## Phocaeicola vulgatus proteome after 30 minutes of benzbromarone

Phocaeicola vulgatus, a dominant gut commensal, was grown anaerobically in mGAM to mid-exponential phase and exposed for 30 minutes to benzbromarone, a uricosuric drug, at a sub-inhibitory dose. Untreated cultures served as controls. At this dose benzbromarone protects the bacterium from macrolide antibiotics.

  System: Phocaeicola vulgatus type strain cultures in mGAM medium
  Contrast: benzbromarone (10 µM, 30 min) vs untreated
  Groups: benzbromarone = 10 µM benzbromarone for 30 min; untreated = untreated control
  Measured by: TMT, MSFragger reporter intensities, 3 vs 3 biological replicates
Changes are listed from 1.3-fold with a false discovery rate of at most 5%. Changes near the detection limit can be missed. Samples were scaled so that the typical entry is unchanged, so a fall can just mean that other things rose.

Of 1835 proteins tested, 18 were higher and 11 lower in “benzbromarone” than in “untreated”.

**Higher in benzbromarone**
  BVU_1673, Multidrug efflux protein	2.7x, 3/3 agree, q=3e-07
  BVU_1675, Putative transport related, lipoprotein	2x, 3/3 agree, q=2e-05
  BVU_1674, Multidrug resistance protein, AcrB/AcrD family	2x, 3/3 agree, q=5e-05
  clpB, Chaperone protein ClpB	1.9x, 3/3 agree, q=5e-06
  BVU_2737, Serine protease	1.6x, 3/3 agree, q=3e-05
  BVU_3300, Chaperone protein	1.6x, 3/3 agree, q=3e-05
  BVU_3995, Small heat shock protein	1.5x, 3/3 agree, q=0.0001
  groES, Co-chaperonin GroES	1.5x, 3/3 agree, q=0.0001
  groEL, Chaperonin GroEL	1.5x, 3/3 agree, q=5e-05
  BVU_2157, Putative outer membrane protein, probably involved in nutrient binding	1.5x, 3/3 agree, q=0.001
  dnaK, Chaperone protein DnaK	1.5x, 3/3 agree, q=5e-05
  BVU_0243, AcrB/AcrD family multidrug resistance protein	1.5x, 3/3 agree, q=0.003
  BVU_0244, AcrA/AcrE family multidrug resistance protein	1.4x, 3/3 agree, q=5e-05
  BVU_0881, Magnesium chelatase, subunit ChlI	1.4x, 3/3 agree, q=0.02
  BVU_0241, Acyl-[acyl-carrier-protein]-UDP-N-acetylglucosamine O-acyltransferase	1.4x, 3/3 agree, q=0.0002
  BVU_2353, Putative outer membrane protein OprM	1.3x, 3/3 agree, q=0.001
  BVU_0242, Outer membrane protein oprM	1.3x, 3/3 agree, q=0.0003
  BVU_2167, Putative outer membrane protein, probably involved in nutrient binding	1.3x, 3/3 agree, q=0.0009

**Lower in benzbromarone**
  BVU_3388, DUF3945 domain-containing protein	1.7x, 3/3 agree, q=0.0001
  BVU_1663, Glycoside hydrolase family 32, candidate levanase	1.5x, 3/3 agree, q=5e-05
  BVU_1206, DUF3836 domain-containing protein	1.5x, 3/3 agree, q=0.0004
  BVU_0506, Putative outer membrane protein, probably involved in nutrient binding	1.4x, 3/3 agree, q=6e-05
  BVU_0470, Nucleoside diphosphate kinase	1.4x, 3/3 agree, q=0.0008
  BVU_1662, 2,6-beta-D-fructofuranosidase	1.4x, 3/3 agree, q=0.0003
  BVU_3389, Putative DNA mismatch repair protein mutS	1.4x, 3/3 agree, q=0.0003
  BVU_1665, Fructokinase	1.4x, 3/3 agree, q=0.0002
  BVU_0982, NAD dependent nucleotide-diphosphate-sugar epimerase	1.3x, 3/3 agree, q=0.0004
  BVU_2272, Putative amidohydrolase	1.3x, 3/3 agree, q=0.006
  BVU_3393, Putative DNA topoisomerase I	1.3x, 3/3 agree, q=0.001

The strongest increases are in the tripartite RND efflux pump BVU_1673–1675, joined by a second RND system (BVU_0242–0244). Chaperones (ClpB, DnaK, GroEL/GroES, a small heat shock protein) also rise, pointing to protein-folding stress. Proteins for levan/fructan use (BVU_1662–1665) fall slightly.